RBMX2, RNA-binding motif protein, X-linked 2 in Homo sapiens [Q9Y388]

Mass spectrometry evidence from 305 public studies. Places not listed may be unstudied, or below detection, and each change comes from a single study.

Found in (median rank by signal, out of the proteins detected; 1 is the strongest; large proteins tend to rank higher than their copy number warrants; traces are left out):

- Flp-In T-REx 293 cells [rank 1800 of 8300 (1 study)]
- KCNR cells [rank 2200 of 8700 (1 study)]
- lymphoma cell lines [rank 2400 of 9100 (1 study)]
- MAST109 cells [rank 2300 of 8700 (1 study)]
- CHME3 cells [rank 1600 of 3800 (1 study)]
- A673 cells [rank 2200 of 6300 (1 study)]
- CD4+ T cells [rank 2400 of 7700 (2 studies, 1500 to 3400)]
- Mast97 cells [rank 2700 of 8700 (1 study)]
- OV231 cells [rank 2600 of 7200 (1 study)]
- Kasumi-1 cells [rank 1700 of 3000 (1 study)]
- T-REx-293 cells [rank 3000 of 8900 (1 study)]
- pluripotent stem cells [rank 2500 of 5600 (1 study)]
- NCI-H1975 cells [rank 3000 of 7900 (1 study)]
- Flp-In 293 cells [rank 3000 of 7700 (1 study)]
- SW620 cells [rank 2900 of 6800 (3 studies, 2100 to 3800)]
- CD8+ CAR-T cells [rank 2800 of 6400 (1 study)]
- HPB-ALL cells [rank 2000 of 3200 (1 study)]
- SUP-T1 cells [rank 2000 of 3100 (1 study)]
- DAOY cells [rank 3000 of 7000 (1 study)]
- SW480 cells [rank 3000 of 6900 (7 studies, 2200 to 4800)]
- NALM-6 cells [rank 3300 of 8100 (1 study)]
- UM-UC-3 cells [rank 2600 of 5200 (1 study)]
- neural progenitor cells [rank 3200 of 7300 (3 studies, 2000 to 3400)]
- BT-20 cells [rank 3300 of 8100 (1 study)]
- HAP1 cells [rank 3100 of 7200 (8 studies, middle half 2500 to 3600)]
- Jurkat cells [rank 3300 of 7500 (7 studies, 2300 to 4900)]
- KM12SM cells [rank 3100 of 6700 (1 study)]
- PEO1 cells [rank 3000 of 6300 (1 study)]
- prostate cancer cells [rank 3500 of 8400 (2 studies, 3100 to 3800)]
- iPSC-derived neurons [rank 3000 of 6300 (2 studies)]
- 293T cells (Homo sapiens with Severe acute respiratory syndrome coronavirus 2) [rank 3300 of 7600 (1 study)]
- OVCAR-8 cells [rank 3000 of 6000 (1 study)]
- 293T cells [rank 3400 of 7600 (1 study)]
- Huh7 cells (Homo sapiens with Severe acute respiratory syndrome coronavirus 2) [rank 3400 of 7600 (1 study)]
- LP-1 cells [rank 3500 of 8100 (1 study)]
- LS174T cells [rank 3000 of 6000 (1 study)]
- fibroblasts [rank 3400 of 7600 (1 study)]
- OV81.2 cells [rank 3300 of 7200 (1 study)]
- OCI-AML2 cells [rank 2600 of 4400 (1 study)]
- BLM cells [rank 3500 of 7700 (1 study)]
- iPSC-derived cardiomyocytes [rank 4200 of 11000 (1 study)]
- U937 cells [rank 3200 of 6400 (3 studies, 2200 to 3600)]
- HMy2.C1R cells [rank 3500 of 7700 (1 study)]
- MOLT-16 cells [rank 2300 of 3400 (1 study)]
- OVCAR-3 cells [rank 3700 of 8700 (2 studies, 3200 to 4300)]
- mobilized peripheral blood CD34+ cells [rank 3700 of 8300 (1 study)]
- DKFZ-BT40 cells [rank 3100 of 5600 (1 study)]
- acute myeloid leukemia cells [rank 2700 of 4300 (1 study)]
- MIA PaCa-2 cells [rank 3300 of 6400 (4 studies, 2400 to 4100)]
- cerebral organoids [rank 3400 of 6800 (2 studies, 2800 to 3900)]
- OPM-2 cells [rank 3700 of 8100 (1 study)]
- SH-SY5Y cells [rank 3700 of 8000 (10 studies, middle half 3100 to 4200)]
- T cells [rank 3000 of 5300 (2 studies, 2900 to 3100)]
- BT-549 cells [rank 3600 of 7500 (1 study)]
- induced neurons [rank 3600 of 7600 (3 studies, 2000 to 6200)]
- Panc-1 cells [rank 3400 of 6600 (5 studies, 2900 to 3900)]
- leukemic stem/progenitor cells [rank 3700 of 7800 (1 study)]
- DLD-1 cells [rank 4000 of 8900 (3 studies, 3000 to 5800)]
- HepG2 cells [rank 3700 of 7800 (9 studies, middle half 3600 to 4800)]
- SUM159PT cells [rank 3500 of 6800 (2 studies, 3000 to 4000)]
- trophectoderm-like cells [rank 3900 of 8600 (1 study)]
- Merkel cell carcinoma xenograft tumor (Homo sapiens with Mus musculus) [rank 4400 of 11000 (1 study)]
- RKO cells [rank 3500 of 7000 (5 studies, 3200 to 5000)]
- embryoid bodies [rank 3600 of 7200 (1 study)]
- AML cells [rank 3400 of 6300 (2 studies, 3100 to 3700)]
- MV4-11 cells [rank 3800 of 8100 (2 studies, 3500 to 4100)]
- K562 cells [rank 3600 of 7100 (13 studies, middle half 3300 to 3800)]
- induced pluripotent stem cells [rank 3700 of 7800 (9 studies, middle half 3100 to 4400)]
- HEK293 Flp-In cells [rank 4000 of 8400 (1 study)]
- T2 cells [rank 3000 of 4700 (1 study)]
- H460 cells [rank 3500 of 6500 (1 study)]
- SNU-423 cells [rank 3500 of 6600 (1 study)]
- Caco-2 cells [rank 3700 of 7100 (2 studies, 3500 to 3900)]
- neurons [rank 3400 of 5800 (1 study)]
- embryonic stem cells [rank 3800 of 7200 (5 studies, 3400 to 5000)]
- A375 cells [rank 4000 of 8000 (4 studies, 2700 to 5400)]
- tumor pericytes [rank 3300 of 5600 (1 study)]
- LUHMES cells [rank 3100 of 4700 (2 studies, 2200 to 4000)]
- HEK293T cells [rank 3800 of 7200 (17 studies, middle half 3100 to 4000)]
- cultured cancer cells [rank 4100 of 8300 (1 study)]
- Calu-3 cells [rank 3900 of 7400 (1 study)]
- A431 cells [rank 4100 of 8000 (2 studies, 3600 to 4500)]
- OCI-AML3 cells [rank 3000 of 4300 (1 study)]
- BE(2)-C cells [rank 4000 of 7400 (1 study)]
- metastatic pancreatic ductal adenocarcinoma tumor [rank 3800 of 7000 (1 study)]
- LS1034 cells [rank 4100 of 7900 (1 study)]
- Caco-2 cells (Homo sapiens with Severe acute respiratory syndrome coronavirus 2) [rank 4000 of 7400 (1 study)]
- KM12C cells [rank 3800 of 6800 (1 study)]
- HEK293 cells [rank 3900 of 7200 (22 studies, middle half 3200 to 4600)]
- double-positive cells [rank 3500 of 5800 (1 study)]
- SK-MEL-147 cells [rank 4200 of 8000 (1 study)]
- KBM-7 cells [rank 4000 of 7500 (1 study)]
- N/TERT-1 keratinocytes [rank 3900 of 6900 (1 study)]
- Hep3B2.1-7 cells [rank 3800 of 6600 (1 study)]
- MCF7 cells [rank 4200 of 8000 (7 studies, 2700 to 4700)]
- MelJuSo cells [rank 3800 of 6700 (1 study)]
- MDA-MB-231 cells [rank 4000 of 7100 (8 studies, middle half 3500 to 4200)]
- telencephalic organoids [rank 3600 of 5900 (1 study)]
- HCT116 cells [rank 4000 of 7200 (11 studies, middle half 3500 to 4300)]
- hESC-derived organoids [rank 4000 of 7200 (1 study)]
- HT-1080 cells [rank 4400 of 8500 (2 studies, 3600 to 5100)]
- iPSC-derived midbrain progenitor cells [rank 3900 of 6700 (1 study)]
- EA.hy926 cells [rank 4200 of 7900 (2 studies, 3800 to 4600)]
- NCI-H2030 cells [rank 3800 of 6200 (1 study)]
- LS180 cells [rank 5000 of 11000 (1 study)]
- VCaP cells [rank 4000 of 7100 (1 study)]
- SK-N-BE(2) cells [rank 3600 of 5600 (1 study)]
- MFM223 and MDA-MB-231 cells [rank 4000 of 6900 (1 study)]
- HT-29 cells [rank 4600 of 9100 (3 studies, 4400 to 6500)]
- peripheral blood mononuclear cells [rank 3700 of 5900 (1 study)]
- iPSC-derived neural cells [rank 4400 of 8300 (1 study)]
- THP-1 cells [rank 3800 of 6100 (6 studies, 2600 to 4800)]
- LPS141 cells [rank 4000 of 6600 (1 study)]
- THP-1 macrophages (Homo sapiens with Vaccinia virus) [rank 4100 of 7200 (1 study)]
- H441 cells [rank 4300 of 7700 (2 studies, 4100 to 4500)]
- PSN1 cells [rank 4600 of 8900 (1 study)]
- DKFZ-BT66 cells [rank 3700 of 5700 (1 study)]
- SK-N-BE(2) cells (Homo sapiens with Human alphaherpesvirus 3) [rank 3700 of 5600 (1 study)]
- EBC-1 cells [rank 4100 of 7100 (1 study)]
- THP-1 macrophages [rank 3900 of 6300 (2 studies, 3600 to 4300)]
- SEM cells [rank 4500 of 8100 (1 study)]
- AC16 cells [rank 4000 of 6500 (2 studies, 3700 to 4300)]
- MEL202 R625G-DEG cells [rank 4400 of 7900 (1 study)]
- U1 cells (Homo sapiens with Human immunodeficiency virus 1) [rank 4000 of 6400 (1 study)]
- 22Rv1 cells [rank 4100 of 6600 (2 studies, 3900 to 4300)]
- iPSC-derived cardiac cells [rank 4200 of 6800 (1 study)]
- HaCaT cells [rank 4600 of 8400 (3 studies, 4600 to 4900)]
- HCT-15 cells [rank 3700 of 5400 (1 study)]
- MDA-MB-468 cells [rank 5200 of 11000 (1 study)]
- PC-3 cells [rank 4800 of 9000 (1 study)]
- GP2d cells [rank 4000 of 6200 (1 study)]
- MM.1S cells [rank 4300 of 7000 (3 studies, 3600 to 4600)]
- MOLT-4 cells [rank 4000 of 6100 (1 study)]
- prostate cancer organoids [rank 4300 of 7100 (1 study)]
- GAMG cells [rank 4300 of 7000 (2 studies, 4000 to 4600)]
- colon cancer cells [rank 4100 of 6100 (1 study)]
- A2780 cells [rank 4600 of 7600 (2 studies, 4000 to 5100)]
- MEG-01 cells [rank 4500 of 7400 (1 study)]
- A549 cells [rank 4700 of 7900 (9 studies, middle half 3800 to 5000)]
- U2OS cells [rank 4800 of 8000 (5 studies, 3800 to 5300)]
- TIG-3 cells [rank 4400 of 6700 (1 study)]
- KYSE-270 cells [rank 4900 of 8300 (1 study)]
- proximal tubular epithelial cells [rank 4300 of 6400 (1 study)]
- Huh7 cells [rank 4700 of 7600 (7 studies, 3400 to 7000)]
- HPAC cells [rank 4200 of 6100 (1 study)]
- LNCaP AI cells [rank 4400 of 6700 (1 study)]
- urothelial cells [rank 4700 of 7500 (1 study)]
- QBI-293 cells [rank 4600 of 7000 (1 study)]
- renal proximal tubular epithelial cells (Homo sapiens with BK polyomavirus) [rank 4700 of 7500 (1 study)]
- urothelial cells (Homo sapiens with BK polyomavirus) [rank 4800 of 7500 (1 study)]
- Calu-3 cells (Homo sapiens with Severe acute respiratory syndrome coronavirus 2) [rank 4700 of 7400 (2 studies, 4400 to 5100)]
- SK-MEL-2 cells [rank 4500 of 6600 (1 study)]
- TEX cells [rank 4600 of 6800 (1 study)]
- renal proximal tubular epithelial cells [rank 4900 of 7500 (1 study)]
- foreskin fibroblasts [rank 4800 of 7200 (1 study)]
- mesenchymal stem cells [rank 4700 of 6800 (1 study)]
- NCI-H1568 cells [rank 4800 of 7200 (1 study)]
- KM12 cells [rank 4700 of 6700 (1 study)]
- HUVEC [rank 5400 of 8900 (2 studies, 5000 to 5800)]
- COR-L24 cells [rank 5300 of 8500 (1 study)]
- MD55A3 cells [rank 5000 of 7700 (1 study)]
- A549 cells (Homo sapiens with Influenza A virus) [rank 5400 of 8800 (2 studies, 5200 to 5500)]
- LM2 cells [rank 4900 of 7400 (1 study)]
- gastric cancer cell lines [rank 5000 of 7500 (1 study)]
- mammary xenograft tumor (Homo sapiens with Mus musculus) [rank 5200 of 8100 (1 study)]
- placenta barrier model [rank 4900 of 7200 (1 study)]
- colon organoids [rank 5100 of 7500 (1 study)]
- 1321N1 cells [rank 6100 of 11000 (1 study)]
- lung [rank 5800 of 9800 (2 studies, 5400 to 6200)]
- NCI-H660 cells [rank 5700 of 9500 (1 study)]
- LNCaP cells [rank 5200 of 7800 (2 studies, 4500 to 5900)]
- cancer cell lines [rank 5100 of 7300 (1 study)]
- SU.86.86 cells [rank 5300 of 7900 (1 study)]
- cholangiocytes [rank 5200 of 7500 (1 study)]
- NCI-H929 cells [rank 5700 of 8500 (1 study)]
- ARPE-19 cells [rank 5700 of 8300 (1 study)]
- kidney tubular epithelial cells [rank 6000 of 9200 (1 study)]
- iPSC-derived dopaminergic neurons [rank 5900 of 8800 (1 study)]
- IMR-90 cells [rank 5800 of 8500 (1 study)]
- SNU-C5 cells (Homo sapiens with Escherichia coli) [rank 6100 of 9100 (1 study)]
- SK-MEL-28 cells [rank 6600 of 11000 (1 study)]
- D283 Med cells [rank 6200 of 9600 (1 study)]

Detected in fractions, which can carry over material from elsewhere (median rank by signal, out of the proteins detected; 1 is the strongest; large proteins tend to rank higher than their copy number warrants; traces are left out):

- Huh7 cells, nucleus [rank 1200 of 4200 (1 study)]

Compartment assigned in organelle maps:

- nucleus [NCI-H1568 cells, NCI-H1975 cells, NCI-H2009 cells, NCI-H727 cells, Flp-In 293 cells, HEK293 cells, iNeurons]
- high-density nucleosol, including ribosome [HCC827 cells, MCF7 cells, NCI-H322 cells, U251 cells]

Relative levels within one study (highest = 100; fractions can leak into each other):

- induced pluripotent stem cells 100, iPSC-derived endothelial cells 19, HUVEC 11
- Jurkat cells 100, NCI-H1975 cells 70, K562 cells 62, NCI-H2030 cells 55, down to SK-MEL-147 cells 34
- PH5CH-LTm cells 100, PH5CM-LTb1 cells 91, HLE cells 89, HLF cells 86, down to SNU-182 cells 29
- fractions of neural stem cells: nucleus 100, cytosol 43, whole 43
- K562 cells 100, MOLM-16 cells 54, NOMO-1 cells 47
- fractions of HEK293T cells: microsomes 100, whole 60, REEP5-positive ER membrane vesicles 32

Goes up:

- human A673 Ewing sarcoma cells | 3D culture vs 2D adherent culture, control shGFP cells | 1.4× (n=3)
- primary B cells isolated from human peripheral blood and cultured | EBV infection (4 days) vs uninfected | 1.5× (n=3)
- primary B cells isolated from human peripheral blood and cultured | EBV infection (7 days) vs uninfected | 1.4× (n=3)
- human HEK293T cells | chronic heat stress 39 °C for 4 days vs 37 °C, wild type | 1.6× (n=3)
- human Huh7 cells | 10 µM DUBTAC A1 (48 h) vs DMSO | 1.6× (n=3)
- human hiPSC-derived Ngn2-induced neurons vs human hiPSCs | Ngn2-induced neurons (18 days) vs hiPSCs | 4.2× (n=2)
- human induced pluripotent stem cells 201B7 vs human dermal fibroblasts HDF1388 in culture | iPSC 201B7 vs parental dermal fibroblasts | 4× (n=3)
- human KOLF2.1J iPSCs differentiated into neurons in culture | day 3 of neuronal differentiation vs undifferentiated iPSCs | 2.6× (n=5)
- human KOLF2.1J iPSCs differentiated into neurons in culture | day 7 of neuronal differentiation vs undifferentiated iPSCs | 2.8× (n=5)
- human KOLF2.1J iPSCs differentiated into neurons in culture | day 10 of neuronal differentiation vs undifferentiated iPSCs | 1.8× (n=5)
- human Ff-I01 iPSCs differentiated into hepatocyte-like cells in 2D culture | day 7 of differentiation vs day 0 iPSCs | 1.9× (n=3)
- human Ff-I01 iPSCs differentiated into hepatocyte-like cells in 2D culture | day 9 of differentiation vs day 0 iPSCs | 1.4× (n=3)
- early-stage non-small cell lung cancer tumours | large cell neuroendocrine carcinoma vs adenocarcinoma | 1.4× (n=10)
- human UM-Chor1 chordoma cells expressing Cas9 | TBXT-inhibiting DARPin D4 vs control DARPin E3_5, both with non-targeting sgRNA | 1.8× (n=3)

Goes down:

- human 1BR3-hTERT immortalized fibroblasts | 6 Gy irradiation (48 h) vs untreated, in PBRM1 knockout cells | 1.5× (n=2)
- human Calu-3 cells | SARS-CoV-2 infection (24 h) vs mock | 1.3× (n=3)
- 10-week cortical organoids differentiated from human induced pluripotent stem cells vs human induced pluripotent stem cells (UCLiOO017-A-1 line) | cortical organoids (IDMA medium) vs undifferentiated iPSCs | 3.2× (n=3)
- human HCCLM3 hepatocellular carcinoma cells | TGFB1 (10 ng/mL, 48 h) vs untreated | 2.7× (n=3)
- NP-40-soluble fraction of human IMR90 lung fibroblasts | replicative senescent vs proliferative, both ATP-supplemented | 2.2× (n=4)
- total lysate of human IMR90 lung fibroblasts | replicative senescent vs proliferative | 1.6× (n=4)
- proliferative early-passage human IMR90 lung fibroblasts | Inflachromene (5 days) vs untreated | 1.5× (n=3)
- human iPSC-derived cardiomyocytes | day 60 vs day 5 of maturation, cTnC D65A mutant | quantified only in D65A day 5 (n=3)
- human iPSC-derived endothelial cells vs human induced pluripotent stem cells | iPSC-derived endothelial cells (day 21) vs undifferentiated iPSCs | 4.4× (n=3)
- human induced pluripotent stem cells differentiated into keratinocytes in culture | day 17 of differentiation vs day 0 | 1.7× (n=5)
- human Ff-I01 iPSCs differentiated into hepatocyte-like cells in 2D culture | day 21 of differentiation vs day 0 iPSCs | 1.5× (n=3)
- NP-40-soluble proteins of human K562 cells | heat shock (1 h recovery) vs mock shock | 1.9× (n=3)
- NP-40-soluble proteins of human K562 cells | heat shock (2 h recovery) vs mock shock | 1.6× (n=3)
- lysosomes isolated by Lyso-IP from human K562 CRISPRi cells (total lysosomal extract) | ATP6V1E1 knockdown vs non-targeting control | 2.8× (n=3)
- immortalized human KM155C25 skeletal muscle satellite cells | differentiation day 3 (72 h) vs proliferating myoblasts (day -1) | 1.3× (n=3)
- immortalized human KM155C25 skeletal muscle satellite cells | differentiation day 4 (96 h) vs proliferating myoblasts (day -1) | 1.4× (n=3)
- human LUHMES cells differentiated towards neurons in culture | day 15 of differentiation vs day 0, wild type | 2.5× (n=3)
- human MDA-MB-231 breast cancer cells | palbociclib (7 days) vs DMSO, in serum-containing medium | 1.7× (n=2)
- human MDA-MB-231 breast cancer cells | palbociclib (7 days) vs DMSO, serum-free medium for the last 24 h | 1.7× (n=3)
- human SH-SY5Y neuroblastoma cells | FT671 vs DMSO, undifferentiated | 2.3× (n=3)
- human SH-SY5Y neuroblastoma cells | differentiation for 10 days vs undifferentiated, wild type | 1.7× (n=3)

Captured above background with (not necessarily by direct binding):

- anti-GFP pull-downs from human cultured cells | GFP-TAF2-IDR pull-down vs control pull-down | 2.1× (n=4)
- BioID streptavidin pull-downs of BirA*-ARGLU1 from human Flp-In T-REx 293 cells vs streptavidin pull-downs of BirA* control from human Flp-In T-REx 293 cells | BirA*-ARGLU1 pull-down vs BirA* alone, both vehicle-treated | quantified only in ARGLU1 vehicle (n=2)
- tagged-bait pull-downs from human Flp-In T-REx 293 cells | ADAR1 p110 wild-type bait vs GFP control bait, no interferon | quantified only in p110 WT untreated (n=3)
- tagged-bait pull-downs from human Flp-In T-REx 293 cells | ADAR1 p150 wild-type bait vs GFP control bait, no interferon | quantified only in p150 WT untreated (n=2)
- tagged-bait pull-downs from human Flp-In T-REx 293 cells | ADAR1 p110 wild-type bait vs GFP control bait, interferon treated | quantified only in p110 WT IFN (n=3)
- tagged-bait pull-downs from human Flp-In T-REx 293 cells | ADAR1 p150 wild-type bait vs GFP control bait, interferon treated | quantified only in p150 WT IFN (n=3)
- proximity-labelled proteins in human Flp-In T-REx 293 UPF3B knockout cells | TurboID-UPF3B wild type vs TurboID control | quantified only in UPF3B wild type (n=3)
- streptavidin pull-downs of biotinylated proteins from human HEK293 Flp-In T-REx cells expressing FLAG-TurboID constructs | full-length RNPS1-TurboID vs NLS-TurboID control | quantified only in RNPS1 full-length (n=4)
- streptavidin pull-downs of biotinylated proteins from human HEK293 Flp-In T-REx cells expressing FLAG-TurboID constructs | RNPS1 RRM-TurboID vs NLS-TurboID control | quantified only in RNPS1 RRM (n=4)
- streptavidin pull-downs of biotinylated proteins from human HEK293 Flp-In T-REx cells expressing Myc-UltraID constructs | full-length RNPS1-UltraID vs NLS-UltraID control | quantified only in RNPS1 full-length (n=4)
- anti-GFP pull-downs from human HEK293T cells transiently expressing GFP-fusion proteins | GFP-TRIB2 pull-down vs GFP alone | 16× (n=3)
- anti-GFP pull-downs from human MDA-MB-231 cells expressing SRSF7-GFP vs anti-GFP pull-downs from human MDA-MB-231 cells expressing GFP | SRSF7-GFP pull-down vs GFP alone, both with DMSO-free untreated cells | 7.9× (n=4)
- streptavidin pull-downs of biotinylated proteins from human MRC-5/hTERT lung fibroblasts expressing TurboID fusions | IRF9-TurboID vs TurboID-GFP, both with IFN-α2 for 20 min | 3.6× (n=3)
- streptavidin pull-downs of biotinylated proteins from human MRC-5/hTERT lung fibroblasts expressing TurboID fusions | IRF9-TurboID vs TurboID-GFP, both with IFN-α2 for 120 min | 3.5× (n=3)
- anti-EVI1 immunoprecipitates from nuclear lysates of human MUTZ3 cells vs IgG control immunoprecipitates from nuclear lysates of human MUTZ3 cells | EVI1 IP vs IgG IP, in 4x PLASS control cells | quantified only in EVI1 IP PLASS (n=3)

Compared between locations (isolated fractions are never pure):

- Homo sapiens CD4+ T cells | nucleus vs cytosol, resting cells | 3.4× higher (n=3)
- Homo sapiens | foreskin fibroblasts vs HS980 embryonic stem cells | 1.4× lower (n=3)
- Homo sapiens | immortalized HCMEC/D3 cells vs primary HBMVEC | 1.6× higher (n=3)
- human HEK293T cells expressing cleavable epitope-tagged REEP5 | microsomes vs cell lysate | 1.6× higher (n=3)
- human HEK293T cells expressing cleavable epitope-tagged SEC61b | microsomes vs cell lysate | 1.4× higher (n=3)
- Homo sapiens | HUVECs vs iPSCs | 7.9× lower (n=3)
- human neural stem cells | nucleus vs whole cell input | 2.3× higher (n=4)
- human neural stem cells | nucleus vs cytosol | 2.3× higher (n=4)

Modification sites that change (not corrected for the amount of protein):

- S121 phosphorylation (Q9Y388): human BL-2 Burkitt lymphoma cells | 30 min anti-IgM stimulation vs unstimulated, both with DMSO solvent | 2.2× higher (n=2)
- S121 phosphorylation (Q9Y388): human MIA PaCa-2 pancreatic cancer cells | MRTX1257 (24 h) vs DMSO | 1.9× higher (n=4)
- S185 phosphorylation (Q9Y388): human PANC-1 pancreatic carcinoma cells | vvDD-IL2 vaccinia virus infection vs mock | 1.3× higher (n=4)
- S187 phosphorylation (Q9Y388): differentiated human SGBS adipocytes at day 12 vs human SGBS preadipocytes | differentiated adipocytes (solvent) vs preadipocytes | 2.7× higher (n=4)
- S188 phosphorylation (Q9Y388): human HepG2 cells | 10% serum (10 min) vs untreated | 2.6× lower (n=4)
- S188 phosphorylation (Q9Y388): human foreskin fibroblast HFF-1 cells | monkeypox virus infection (24 h) vs mock | 1.7× higher (n=5)
- S188 phosphorylation (Q9Y388): human ML-1 cells | 10% serum (10 min) vs untreated | 1.5× lower (n=4)
- S188 phosphorylation (Q9Y388): human retinal pigment epithelial cells | okadaic acid vs untreated | 1.4× lower (n=3)
- S188 phosphorylation (Q9Y388): human pluripotent stem cells differentiating into cerebral organoids | 8 days vs 0 min of differentiation | 1.5× higher (n=4)
- S216 phosphorylation (Q9Y388): human NCI-H358 lung cancer cells | MRTX1257 (24 h) vs DMSO | 1.3× lower (n=4)
- S272 phosphorylation (Q9Y388): human HaCaT cells | 10% serum (10 min) vs untreated | 1.6× higher (n=4)
- S313 phosphorylation (Q9Y388): human pluripotent stem cells differentiating into cerebral organoids | 4 days vs 0 min of differentiation | 1.4× higher (n=4)
- S313 phosphorylation (Q9Y388): human pluripotent stem cells differentiating into cerebral organoids | 8 days vs 0 min of differentiation | 1.4× higher (n=4)
- S314 phosphorylation (Q9Y388): human DLD-1 cells | 10% serum (10 min) vs untreated | 11× lower (n=4)
- S314 phosphorylation (Q9Y388): human OVCAR-8 ovarian cancer cells | brigatinib (2.5 µM, 1 h) vs untreated | 2.9× lower (n=3)
- S314 phosphorylation (Q9Y388): human OVCAR-8 ovarian cancer cells | brigatinib (2.5 µM, 24 h) vs untreated | 1.9× lower (n=3)
- S314 phosphorylation (Q9Y388): human RPE-1 retinal pigment epithelial cells | DYRK1A(WT)-SFB overexpression vs parental | 1.5× lower (n=4)
- S314 phosphorylation (Q9Y388): human RPE-1 retinal pigment epithelial cells | kinase-dead DYRK1A(K188R)-SFB vs wild-type DYRK1A-SFB overexpression | 1.7× higher (n=4)
- S314 phosphorylation (Q9Y388): human pluripotent stem cells differentiating into cerebral organoids | 4 days vs 0 min of differentiation | 1.4× higher (n=4)
- S314 phosphorylation (Q9Y388): human pluripotent stem cells differentiating into cerebral organoids | 8 days vs 0 min of differentiation | 1.7× higher (n=4)